## Fatty acid changes after SCD1 knockdown in human MiaPaCa2 pancreatic cancer cells

MiaPaCa2 pancreatic cancer cells were transfected for three days with siRNA against stearoyl-CoA desaturase 1 (SCD1) and compared with cells given a non-targeting siRNA. SCD1 introduces a cis double bond at the Δ9 position of saturated acyl-CoAs, converting palmitate to palmitoleate and stearate to oleate. Total cellular fatty acids were measured after lipid hydrolysis.

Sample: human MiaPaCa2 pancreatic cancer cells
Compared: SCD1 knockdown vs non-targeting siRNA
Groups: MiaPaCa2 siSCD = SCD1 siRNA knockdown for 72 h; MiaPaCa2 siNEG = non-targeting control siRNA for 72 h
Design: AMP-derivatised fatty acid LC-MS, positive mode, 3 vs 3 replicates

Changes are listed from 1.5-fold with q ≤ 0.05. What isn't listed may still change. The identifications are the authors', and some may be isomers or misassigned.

Of 24 compounds tested, 3 were higher and 1 lower in “MiaPaCa2 siSCD” than in “MiaPaCa2 siNEG”.

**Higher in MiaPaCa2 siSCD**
{"compound": "20:0-AMP", "fold change": "5.9x", "consistent replicates": "2/2", "q": 0.003}
{"compound": "22:0-AMP", "fold change": "4.4x", "consistent replicates": "2/2", "q": 0.009}
{"compound": "18:0-AMP", "fold change": "4.1x", "consistent replicates": "2/2", "q": 0.003}

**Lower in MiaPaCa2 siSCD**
{"name": "16:1-AMP", "fold change": "1.9x", "consistent replicates": "3/3", "q": 0.03}

Several saturated fatty acids rise, led by arachidic (20:0), behenic (22:0) and stearic (18:0) acids, while 16:1 falls. This is the pattern expected when Δ9 desaturation is reduced and saturated chains are instead elongated. The 16:1 value pools positional isomers, which in this line are mainly the SCD1 product palmitoleate.